Proteins in serum-free conditioned medium of the human NCI-H2081 small cell lung cancer cell line [1-286 of 1433]

NCI-H2081 is a small cell lung cancer line of the ASCL1-high subtype; ASCL1 is a transcription factor that drives the neuroendocrine program of these tumours. The cells were moved from serum-containing medium into serum-free medium for a day. Proteins they released into the medium were then measured by isobaric-tag mass spectrometry.

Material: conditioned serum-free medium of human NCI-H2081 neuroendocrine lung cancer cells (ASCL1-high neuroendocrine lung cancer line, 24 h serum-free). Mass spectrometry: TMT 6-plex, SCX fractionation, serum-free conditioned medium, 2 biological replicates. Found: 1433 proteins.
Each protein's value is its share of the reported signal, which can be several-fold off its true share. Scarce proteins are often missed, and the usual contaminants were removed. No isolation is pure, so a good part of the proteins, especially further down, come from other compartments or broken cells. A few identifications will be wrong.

gene	protein id	protein	amount (%)	usual location
HSP90AA1	P07900	Heat shock protein HSP 90-alpha	1.1	nucleus and cytoplasm
SPTAN1	Q13813	Spectrin alpha chain, non-erythrocytic 1	0.92	cytoplasm and cytoskeleton
GAPDH	P04406	Glyceraldehyde-3-phosphate dehydrogenase	0.84	cytoplasm and cytosol
HSPA8	P11142	Heat shock cognate 71 kDa protein	0.72	cytoplasm and melanosome
PKM2	IPI:IPI00220644.8	Pyruvate kinase isozymes M1/M2	0.68	
FSTL5	Q8N475	Follistatin-related protein 5	0.68	secreted
NCL	P19338	Nucleolin	0.68	nucleus and nucleolus
PPIA	P62937	Peptidyl-prolyl cis-trans isomerase A	0.66	cytoplasm and secreted
APP	P05067	Amyloid-beta precursor protein	0.64	cell membrane and membrane
MAP1B	P46821	Microtubule-associated protein 1B	0.61	cytoplasm and cytoskeleton
SCG2	P13521	Secretogranin-2	0.54	secreted
CHGA	P10645	Chromogranin-A	0.54	secreted and cytoplasmic vesicle
MSN	P26038	Moesin	0.52	cell membrane and cytoplasm
ENO1	P06733	Alpha-enolase	0.52	cytoplasm and cell membrane
EEF2	P13639	Elongation factor 2	0.49	cytoplasm and nucleus
CPE	P16870	Carboxypeptidase E	0.49	cytoplasmic vesicle and secretory vesicle
VCP	P55072	Transitional endoplasmic reticulum ATPase	0.47	cytoplasm and cytosol
STIP1	P31948	Stress-induced-phosphoprotein 1	0.47	cytoplasm and nucleus
CFL1	P23528	Cofilin-1	0.46	nucleus and cytoplasm
CLSTN1	O94985	Calsyntenin-1	0.44	postsynaptic cell membrane and endoplasmic reticulum
PGK1	P00558	Phosphoglycerate kinase 1	0.43	cytoplasm and cytosol
TUBA4A	P68366	Tubulin alpha-4A chain	0.43	cytoplasm and cytoskeleton
IGFBP2	P18065	Insulin-like growth factor-binding protein 2	0.42	secreted
SCG3	Q8WXD2	Secretogranin-3	0.41	cytoplasmic vesicle and secretory vesicle
PCSK1	P29120	Neuroendocrine convertase 1	0.4	cytoplasmic vesicle and secretory vesicle
TUBB2C	IPI:IPI00007752.1	Tubulin beta-2C chain	0.4	
PAM	P19021	Peptidyl-glycine alpha-amidating monooxygenase	0.39	cytoplasmic vesicle and secretory vesicle membrane
HSP90AB1	P08238	Heat shock protein HSP 90-beta	0.39	cytoplasm and melanosome
PRDX1	Q06830	Peroxiredoxin-1	0.39	cytoplasm and melanosome
SERPINI1	Q99574	Neuroserpin	0.38	secreted and cytoplasmic vesicle
TIMP2	P16035	Metalloproteinase inhibitor 2	0.37	secreted
HSPD1	P10809	60 kDa heat shock protein, mitochondrial	0.36	mitochondrion
ACTA2	P62736	Actin, aortic smooth muscle	0.35	cytoplasm and cytoskeleton
YWHAE	P62258	14-3-3 protein epsilon	0.35	nucleus and cytoplasm
NCAM1	P13591	Neural cell adhesion molecule 1	0.34	cell membrane and secreted
RBP1	P09455	Retinol-binding protein 1	0.34	cytoplasm and lipid droplet
LDHB	P07195	L-lactate dehydrogenase B chain	0.34	cytoplasm and mitochondrion
UBC/RPS27A/UBB	P0CG48	Polyubiquitin-C	0.33	cytoplasm and nucleus
RDX	P35241	Radixin	0.33	cell membrane and cytoplasm
HSP90B1	P14625	Endoplasmin	0.32	endoplasmic reticulum and sarcoplasmic reticulum lumen
PARP1	P09874	Poly [ADP-ribose] polymerase 1	0.32	chromosome and nucleus
CNTN1	Q12860	Contactin-1	0.32	cell membrane
CKB	P12277	Creatine kinase B-type	0.31	cytoplasm and cytosol
NME1	P15531	Nucleoside diphosphate kinase A	0.3	cytoplasm and nucleus
CAP1	Q01518	Adenylyl cyclase-associated protein 1	0.3	cell membrane
TALDO1	P37837	Transaldolase	0.3	nucleus and cytoplasm
TPI1	P60174	Triosephosphate isomerase	0.3	cytoplasm
LGALS3BP	Q08380	Galectin-3-binding protein	0.3	secreted and extracellular space
RELN	P78509	Reelin	0.3	secreted and extracellular space
LDHA	P00338	L-lactate dehydrogenase A chain	0.29	cytoplasm
PRDX2	P32119	Peroxiredoxin-2	0.29	cytoplasm
CDH2	P19022	Cadherin-2	0.29	cell membrane and sarcolemma
ALCAM	Q13740	CD166 antigen	0.29	cell membrane and cell projection
IGFBPL1	Q8WX77	Insulin-like growth factor-binding protein-like 1	0.29	secreted
ALDOA	P04075	Fructose-bisphosphate aldolase A	0.28	cytoplasm and myofibril
NID1	P14543	Nidogen-1	0.28	secreted and extracellular space
GGH	Q92820	Gamma-glutamyl hydrolase	0.28	secreted and extracellular space
DPYSL3	Q14195	Dihydropyrimidinase-related protein 3	0.28	cytoplasm and cell projection
NELL2	Q99435	Protein kinase C-binding protein NELL2	0.28	secreted
CCT5	P48643	T-complex protein 1 subunit epsilon	0.28	cytoplasm and cytoskeleton
SMOC1	Q9H4F8	SPARC-related modular calcium-binding protein 1	0.27	secreted and extracellular space
DPYSL2	Q16555	Dihydropyrimidinase-related protein 2	0.27	cytoplasm and cytosol
PDIA3	P30101	Protein disulfide-isomerase A3	0.27	endoplasmic reticulum and melanosome
SPTBN1	Q01082	Spectrin beta chain, non-erythrocytic 1	0.27	cytoplasm and cytoskeleton
FKBP4	Q02790	Peptidyl-prolyl cis-trans isomerase FKBP4	0.27	cytoplasm and cytosol
CHGB	P05060	Secretogranin-1	0.27	secreted
ACLY	P53396	ATP-citrate synthase	0.26	cytoplasm and cytosol
UCHL1	P09936	Ubiquitin carboxyl-terminal hydrolase isozyme L1	0.26	cytoplasm and endoplasmic reticulum
GLG1	Q92896	Golgi apparatus protein 1	0.26	Golgi and cytoplasm
HSPA4	P34932	Heat shock 70 kDa protein 4	0.25	cytoplasm
GNB2L1	IPI:IPI00641950.4	38 kDa protein	0.25	
PDCD6IP	Q8WUM4	Programmed cell death 6-interacting protein	0.25	cytoplasm and cytosol
HSPA5	P11021	Endoplasmic reticulum chaperone BiP	0.25	endoplasmic reticulum and melanosome
FLNA	P21333	Filamin-A	0.25	cytoplasm and cell cortex
XRCC6	P12956	X-ray repair cross-complementing protein 6	0.25	nucleus and chromosome
TFRC	P02786	Transferrin receptor protein 1	0.24	cell membrane and melanosome
PA2G4	Q9UQ80	Proliferation-associated protein 2G4	0.24	cytoplasm and nucleus
ROBO1	Q9Y6N7	Roundabout homolog 1	0.24	cell membrane and cell projection
VGF	O15240	Neurosecretory protein VGF	0.24	secreted and cytoplasmic vesicle
B2M	P61769	Beta-2-microglobulin	0.24	secreted and cell surface
UBA1	P22314	Ubiquitin-like modifier-activating enzyme 1	0.24	cytoplasm and mitochondrion
DSG2	Q14126	Desmoglein-2	0.23	cell membrane and cell junction
MYH9	P35579	Myosin-9	0.23	cytoplasm and cytoskeleton
ANXA2	P07355	Annexin A2	0.23	secreted and extracellular space
IDH1	O75874	Isocitrate dehydrogenase [NADP] cytoplasmic	0.22	cytoplasm and cytosol
CCT8	P50990	T-complex protein 1 subunit theta	0.22	cytoplasm and cytoskeleton
TLN1	Q9Y490	Talin-1	0.22	cell projection and ruffle membrane
FASN	P49327	Fatty acid synthase	0.22	cytoplasm and melanosome
IGFBP5	P24593	Insulin-like growth factor-binding protein 5	0.22	secreted and cytoplasm
TPM4	P67936	Tropomyosin alpha-4 chain	0.22	cytoplasm and cytoskeleton
HNRNPA2B1	P22626	Heterogeneous nuclear ribonucleoproteins A2/B1	0.22	nucleus and nucleoplasm
CCT3	P49368	T-complex protein 1 subunit gamma	0.22	cytoplasm
CRMP1	Q14194	Dihydropyrimidinase-related protein 1	0.21	cytoplasm and cytoskeleton
HMGB1	P09429	High mobility group protein B1	0.21	nucleus and chromosome
MDH1	P40925	Malate dehydrogenase, cytoplasmic	0.21	cytoplasm and cytosol
PABPC1	P11940	Polyadenylate-binding protein 1	0.21	cytoplasm and stress granule
HIST1H1C	IPI:IPI00217465.5	Histone H1.2	0.21	
MDH2	P40926	Malate dehydrogenase, mitochondrial	0.21	mitochondrion
SSB	P05455	Lupus La protein	0.21	nucleus
ENO2	P09104	Gamma-enolase	0.21	cytoplasm and cell membrane
YWHAZ	P63104	14-3-3 protein zeta/delta	0.2	cytoplasm and melanosome
POSTN	Q15063	Periostin	0.2	Golgi and secreted
ACTN4	O43707	Alpha-actinin-4	0.2	nucleus and cytoplasm
GDI1	P31150	Rab GDP dissociation inhibitor alpha	0.2	cytoplasm and Golgi
CLTC	Q00610	Clathrin heavy chain 1	0.2	cytoplasmic vesicle membrane and membrane
NRCAM	Q92823	Neuronal cell adhesion molecule	0.2	cell membrane and cell projection
CNDP2	Q96KP4	Cytosolic non-specific dipeptidase	0.2	cytoplasm
P4HB	P07237	Protein disulfide-isomerase	0.19	endoplasmic reticulum and melanosome
HIST2H2BE	IPI:IPI00003935.6	Histone H2B type 2-E	0.19	
HYOU1	Q9Y4L1	Hypoxia up-regulated protein 1	0.19	endoplasmic reticulum
PCSK2	P16519	Neuroendocrine convertase 2	0.19	cytoplasmic vesicle and secretory vesicle
MAPRE1	Q15691	Microtubule-associated protein RP/EB family member 1	0.19	cytoplasm and cytoskeleton
ARHGDIA	P52565	Rho GDP-dissociation inhibitor 1	0.19	cytoplasm
HDGF	P51858	Hepatoma-derived growth factor	0.19	nucleus and cytoplasm
AHCY	P23526	Adenosylhomocysteinase	0.19	cytoplasm and melanosome
XRCC5	P13010	X-ray repair cross-complementing protein 5	0.18	nucleus and nucleolus
ATP6AP2	O75787	Renin receptor	0.18	endoplasmic reticulum and lysosome
PPIB	P23284	Peptidyl-prolyl cis-trans isomerase B	0.18	virion and endoplasmic reticulum
CST3	P01034	Cystatin-C	0.18	secreted
ILF3	Q12906	Interleukin enhancer-binding factor 3	0.18	nucleus and nucleolus
TAGLN2	P37802	Transgelin-2	0.18	
WDR1	O75083	WD repeat-containing protein 1	0.18	cytoplasm and cytoskeleton
HSPA1A/HSPA1B	P0DMV8	Heat shock 70 kDa protein 1A	0.18	cytoplasm and nucleus
HMGB2	P26583	High mobility group protein B2	0.18	nucleus and chromosome
YWHAQ	P27348	14-3-3 protein theta	0.18	cytoplasm
AKR1A1	P14550	Aldo-keto reductase family 1 member A1	0.18	cytoplasm and cytosol
TKT	P29401	Transketolase	0.18	
AKR1B1	P15121	Aldo-keto reductase family 1 member B1	0.18	cytoplasm
PPA1	Q15181	Inorganic pyrophosphatase	0.18	cytoplasm
ANP32B	Q92688	Acidic leucine-rich nuclear phosphoprotein 32 family member B	0.18	nucleus and cytoplasm
HNRNPR	O43390	Heterogeneous nuclear ribonucleoprotein R	0.17	nucleus and microsome
PDIA4	P13667	Protein disulfide-isomerase A4	0.17	endoplasmic reticulum and melanosome
ACTN1	P12814	Alpha-actinin-1	0.17	cytoplasm and cytoskeleton
PRMT1	Q99873	Protein arginine N-methyltransferase 1	0.17	nucleus and nucleoplasm
NUMA1	Q14980	Nuclear mitotic apparatus protein 1	0.17	nucleus and nucleoplasm
CCT6A	P40227	T-complex protein 1 subunit zeta	0.17	cytoplasm
CCT2	P78371	T-complex protein 1 subunit beta	0.17	cytoplasm
DNAJB11	Q9UBS4	DnaJ homolog subfamily B member 11	0.17	endoplasmic reticulum
FSCN1	Q16658	Fascin	0.17	cytoplasm and cytosol
GPI	P06744	Glucose-6-phosphate isomerase	0.17	cytoplasm and secreted
NPM1	P06748	Nucleophosmin	0.16	nucleus and nucleolus
HNRNPD	Q14103	Heterogeneous nuclear ribonucleoprotein D0	0.16	nucleus and cytoplasm
HNRNPA1	P09651	Heterogeneous nuclear ribonucleoprotein A1	0.16	nucleus and cytoplasm
RBBP4	Q09028	Histone-binding protein RBBP4	0.16	nucleus and chromosome
NELL1	Q92832	Protein kinase C-binding protein NELL1	0.16	cytoplasm and nucleus
STMN1	P16949	Stathmin	0.16	cytoplasm and cytoskeleton
CACNA2D1	P54289	Voltage-dependent calcium channel subunit alpha-2/delta-1	0.16	membrane and cell membrane
HSPH1	Q92598	Heat shock protein 105 kDa	0.16	cytoplasm
COTL1	Q14019	Coactosin-like protein	0.15	cytoplasm and cytoskeleton
FLNB	O75369	Filamin-B	0.15	cytoplasm and cell cortex
GOLM1	Q8NBJ4	Golgi membrane protein 1	0.15	Golgi
HMGN2	P05204	Non-histone chromosomal protein HMG-17	0.15	nucleus and cytoplasm
RPS19	P39019	Small ribosomal subunit protein eS19	0.15	cytoplasm and nucleus
NUDC	Q9Y266	Nuclear migration protein nudC	0.15	cytoplasm and cytoskeleton
PTBP1	P26599	Polypyrimidine tract-binding protein 1	0.15	nucleus
NAP1L4	Q99733	Nucleosome assembly protein 1-like 4	0.15	nucleus and cytoplasm
EEF1A2	Q05639	Elongation factor 1-alpha 2	0.15	endoplasmic reticulum
SCGN	O76038	Secretagogin	0.15	cytoplasm and secreted
ACTB	P60709	Actin, cytoplasmic 1	0.15	cytoplasm and cytoskeleton
NFASC	O94856	Neurofascin	0.15	cell membrane and cell junction
DDB1	Q16531	DNA damage-binding protein 1	0.15	cytoplasm and nucleus
RCC2	Q9P258	Protein RCC2	0.15	nucleus and nucleolus
VBP1	P61758	Prefoldin subunit 3	0.15	cytoplasm and nucleus
HSPE1	P61604	10 kDa heat shock protein, mitochondrial	0.15	mitochondrion
KIAA0174	IPI:IPI00024660.1	IST1 homolog	0.15	
TUBA1C	Q9BQE3	Tubulin alpha-1C chain	0.15	cytoplasm and cytoskeleton
KPNB1	Q14974	Importin subunit beta-1	0.15	cytoplasm and nucleus
RAN	P62826	GTP-binding nuclear protein Ran	0.15	nucleus and cytoplasm
HMGCS1	Q01581	Hydroxymethylglutaryl-CoA synthase, cytoplasmic	0.15	cytoplasm
PEBP1	P30086	Phosphatidylethanolamine-binding protein 1	0.15	cytoplasm
CLSTN2	Q9H4D0	Calsyntenin-2	0.15	postsynaptic cell membrane and endoplasmic reticulum
MET	P08581	Hepatocyte growth factor receptor	0.15	membrane and secreted
CCT7	Q99832	T-complex protein 1 subunit eta	0.14	cytoplasm
YBX1	P67809	Y-box-binding protein 1	0.14	cytoplasm and nucleus
SFPQ	P23246	Splicing factor, proline- and glutamine-rich	0.14	nucleus and cytoplasm
PSMA3	P25788	Proteasome subunit alpha type-3	0.14	cytoplasm and nucleus
YWHAG	P61981	14-3-3 protein gamma	0.14	cytoplasm and cytosol
SF3B2	Q13435	Splicing factor 3B subunit 2	0.14	nucleus
KHSRP	Q92945	Far upstream element-binding protein 2	0.14	nucleus and cytoplasm
ANP32A	P39687	Acidic leucine-rich nuclear phosphoprotein 32 family member A	0.14	nucleus and cytoplasm
EIF4A1	P60842	Eukaryotic initiation factor 4A-I	0.14	cytoplasm and perinuclear region
PCNA	P12004	Proliferating cell nuclear antigen	0.14	nucleus
CLSTN3	Q9BQT9	Calsyntenin-3	0.14	postsynaptic cell membrane and endoplasmic reticulum
PSMA6	P60900	Proteasome subunit alpha type-6	0.14	cytoplasm and nucleus
EPCAM	P16422	Epithelial cell adhesion molecule	0.13	lateral cell membrane and cell junction
PDGFD	Q9GZP0	Platelet-derived growth factor D	0.13	secreted
STRAP	Q9Y3F4	Serine-threonine kinase receptor-associated protein	0.13	cytoplasm and nucleus
FABP5	Q01469	Fatty acid-binding protein 5	0.13	cytoplasm and nucleus
TPM3	P06753	Tropomyosin alpha-3 chain	0.13	cytoplasm and cytoskeleton
EIF4B	P23588	Eukaryotic translation initiation factor 4B	0.13	
CKMT1A	P12532	Creatine kinase U-type, mitochondrial	0.13	mitochondrion
ELAVL2	Q12926	ELAV-like protein 2	0.13	
PSMA7	O14818	Proteasome subunit alpha type-7	0.13	cytoplasm and nucleus
NUCKS1	Q9H1E3	Nuclear ubiquitous casein and cyclin-dependent kinase substrate 1	0.13	nucleus and chromosome
HNRNPC	P07910	Heterogeneous nuclear ribonucleoproteins C1/C2	0.13	nucleus
PPM1G	O15355	Protein phosphatase 1G	0.13	cytoplasm and membrane
WARS	IPI:IPI00295400.1	Tryptophanyl-tRNA synthetase, cytoplasmic	0.13	
CALR	P27797	Calreticulin	0.13	endoplasmic reticulum and cytoplasm
GOT1	P17174	Aspartate aminotransferase, cytoplasmic	0.13	cytoplasm
NASP	P49321	Nuclear autoantigenic sperm protein	0.13	cytoplasm and nucleus
PUF60	Q9UHX1	Poly(U)-binding-splicing factor PUF60	0.13	nucleus
ANXA5	P08758	Annexin A5	0.13	
RBMX	P38159	RNA-binding motif protein, X chromosome	0.13	nucleus
DAG1	Q14118	Dystroglycan 1	0.13	secreted and extracellular space
CTSD	P07339	Cathepsin D	0.12	lysosome and melanosome
ATRN	O75882	Attractin	0.12	cell membrane and secreted
RPS3A	P61247	Small ribosomal subunit protein eS1	0.12	cytoplasm and nucleus
AK2	P54819	Adenylate kinase 2, mitochondrial	0.12	mitochondrion
COCH	O43405	Cochlin	0.12	secreted and extracellular space
EEF1A1	P68104	Elongation factor 1-alpha 1	0.12	cytoplasm and nucleus
SET	Q01105	Protein SET	0.12	cytoplasm and cytosol
TPR	P12270	Nucleoprotein TPR	0.12	nucleus and nuclear pore complex
ALDH9A1	P49189	4-trimethylaminobutyraldehyde dehydrogenase	0.12	cytoplasm and cytosol
TCP1	P17987	T-complex protein 1 subunit alpha	0.12	cytoplasm and cytosol
CCT4	P50991	T-complex protein 1 subunit delta	0.12	cytoplasm and melanosome
SYNCRIP	O60506	Heterogeneous nuclear ribonucleoprotein Q	0.12	cytoplasm and microsome
EPHA7	Q15375	Ephrin type-A receptor 7	0.12	cell membrane
TAGLN3	Q9UI15	Transgelin-3	0.12	
SDCBP	O00560	Syntenin-1	0.12	cell junction and focal adhesion
BCHE	P06276	Cholinesterase	0.12	secreted
RPLP0	P05388	Large ribosomal subunit protein uL10	0.12	nucleus and cytoplasm
PPP2R1A	P30153	Serine/threonine-protein phosphatase 2A 65 kDa regulatory subunit A alpha isoform	0.12	cytoplasm and nucleus
VCL	P18206	Vinculin	0.12	cell membrane and cell junction
GDI2	P50395	Rab GDP dissociation inhibitor beta	0.12	cytoplasm and membrane
PARK7	Q99497	Parkinson disease protein 7	0.11	cell membrane and cytoplasm
PTPRF	P10586	Receptor-type tyrosine-protein phosphatase F	0.11	membrane
CACYBP	Q9HB71	Calcyclin-binding protein	0.11	nucleus and cytoplasm
DPP3	Q9NY33	Dipeptidyl peptidase 3	0.11	cytoplasm and cytosol
EIF3A	Q14152	Eukaryotic translation initiation factor 3 subunit A	0.11	cytoplasm
AGR2	O95994	Anterior gradient protein 2 homolog	0.11	secreted and endoplasmic reticulum
DPYSL5	Q9BPU6	Dihydropyrimidinase-related protein 5	0.11	cytoplasm
LMNA	P02545	Prelamin-A/C	0.11	nucleus and nucleoplasm
SUB1	P53999	Activated RNA polymerase II transcriptional coactivator p15	0.11	nucleus
NONO	Q15233	Non-POU domain-containing octamer-binding protein	0.11	nucleus and nucleolus
EIF1AX	P47813	Eukaryotic translation initiation factor 1A, X-chromosomal	0.11	cytoplasm
KALRN	O60229	Kalirin	0.11	cytoplasm and cytoskeleton
FUBP1	Q96AE4	Far upstream element-binding protein 1	0.11	nucleus
LMNB2	Q03252	Lamin-B2	0.11	nucleus
SAE1	Q9UBE0	SUMO-activating enzyme subunit 1	0.11	nucleus
CLIC4	Q9Y696	Chloride intracellular channel protein 4	0.11	cytoplasm and cytoskeleton
UBA2	Q9UBT2	SUMO-activating enzyme subunit 2	0.11	cytoplasm and nucleus
ADSS	IPI:IPI00026833.4	Adenylosuccinate synthetase isozyme 2	0.11	
LSAMP	Q13449	Limbic system-associated membrane protein	0.11	cell membrane
CYCS	P99999	Cytochrome c	0.11	mitochondrion
RPS2	P15880	Small ribosomal subunit protein uS5	0.11	cytoplasm and nucleus
HEXB	P07686	Beta-hexosaminidase subunit beta	0.11	lysosome and cytoplasmic vesicle
PLEC1	IPI:IPI00014898.3	Plectin-1	0.11	
ATP6V1B2	P21281	V-type proton ATPase subunit B, brain isoform	0.11	apical cell membrane and melanosome
EZR	P15311	Ezrin	0.11	apical cell membrane and cell projection
GSS	P48637	Glutathione synthetase	0.11	
HNRNPK	P61978	Heterogeneous nuclear ribonucleoprotein K	0.1	cytoplasm and nucleus
SMS	P52788	Spermine synthase	0.1	
B3GNT1	IPI:IPI00009997.1	N-acetyllactosaminide beta-1,3-N-acetylglucosaminyltransferase	0.1	
ASNS	P08243	Asparagine synthetase [glutamine-hydrolyzing]	0.1	
HIST1H4J	IPI:IPI00453473.6	Histone H4	0.1	
SFN	P31947	14-3-3 protein sigma	0.1	cytoplasm and nucleus
CSTF2	P33240	Cleavage stimulation factor subunit 2	0.1	nucleus
SPINT1	O43278	Kunitz-type protease inhibitor 1	0.1	secreted and cytoplasm
EEF1G	P26641	Elongation factor 1-gamma	0.1	
KTN1	Q86UP2	Kinectin	0.1	endoplasmic reticulum
CORO1C	Q9ULV4	Coronin-1C	0.1	cell membrane and cell projection
RNPEP	Q9H4A4	Aminopeptidase B	0.1	secreted
PGAM1	P18669	Phosphoglycerate mutase 1	0.1	
TUBB	P07437	Tubulin beta chain	0.1	cytoplasm and cytoskeleton
EIF4A3	P38919	Eukaryotic initiation factor 4A-III	0.1	nucleus and cytoplasm
HEPACAM2	A8MVW5	HEPACAM family member 2	0.1	Golgi and cytoplasm
FH	P07954	Fumarate hydratase, mitochondrial	0.1	mitochondrion and cytoplasm
ATP5B	IPI:IPI00303476.1	ATP synthase subunit beta, mitochondrial	0.098	
PFN1	P07737	Profilin-1	0.098	cytoplasm and cytoskeleton
GRB2	P62993	Growth factor receptor-bound protein 2	0.098	nucleus and cytoplasm
C3	P01024	Complement C3	0.098	secreted and cell surface
PLOD3	O60568	Multifunctional procollagen lysine hydroxylase and glycosyltransferase LH3	0.098	rough endoplasmic reticulum and endoplasmic reticulum
RPS16	P62249	Small ribosomal subunit protein uS9	0.097	cytoplasm and nucleus
ACTL6A	O96019	Actin-like protein 6A	0.097	nucleus
FDPS	P14324	Farnesyl pyrophosphate synthase	0.097	cytoplasm
EFHD1	Q9BUP0	EF-hand domain-containing protein D1	0.096	mitochondrion
PTK7	Q13308	Inactive tyrosine-protein kinase 7	0.096	membrane and cell junction
PSAP	P07602	Prosaposin	0.096	lysosome and secreted
RPS8	P62241	Small ribosomal subunit protein eS8	0.096	cytoplasm and membrane
PSIP1	O75475	PC4 and SFRS1-interacting protein	0.096	nucleus
HNRNPAB	Q99729	Heterogeneous nuclear ribonucleoprotein A/B	0.095	nucleus and cytoplasm
GLOD4	Q9HC38	Glyoxalase domain-containing protein 4	0.095	mitochondrion
SFRS1	IPI:IPI00215884.4	Splicing factor, arginine/serine-rich 1	0.094	
SND1	Q7KZF4	Staphylococcal nuclease domain-containing protein 1	0.094	cytoplasm and nucleus
GOT2	P00505	Aspartate aminotransferase, mitochondrial	0.094	mitochondrion and cell membrane
APOA1BP	IPI:IPI00168479.3	cDNA FLJ56357, highly similar to Homo sapiens apolipoprotein A-I binding protein (APOA1BP), mRNA	0.094	

Classic neuroendocrine secretory-granule proteins are prominent: chromogranin A, secretogranins 2 and 3, PCSK1, carboxypeptidase E and the amidating enzyme PAM. Neural adhesion and signalling proteins such as NCAM1, contactin-1, reelin and neuroserpin also appear, consistent with a neuronal-like lineage. The very top is led by abundant intracellular proteins such as HSP90, GAPDH and nucleolin, so part of this conditioned medium probably reflects release from damaged cells rather than active secretion.